# galectin-3 isoform X1 (XP_005660031.1), Sus scrofa

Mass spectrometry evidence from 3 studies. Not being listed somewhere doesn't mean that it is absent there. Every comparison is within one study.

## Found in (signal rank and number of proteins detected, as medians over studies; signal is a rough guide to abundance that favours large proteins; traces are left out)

* muscle satellite cells | rank 130 of 2700 (1 study)
* skeletal muscle | rank 550 of 2100 (1 study)

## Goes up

* differentiated vs proliferating, DMD [satellite cells isolated from skeletal muscle of 3-day-old pigs and expanded in culture]: 1.6x (n=4)
* DMD exon 52 deletion vs wild type, younger than 1 week [skeletal muscle of domestic pigs]: quantified only in DMD <1 week (n=4)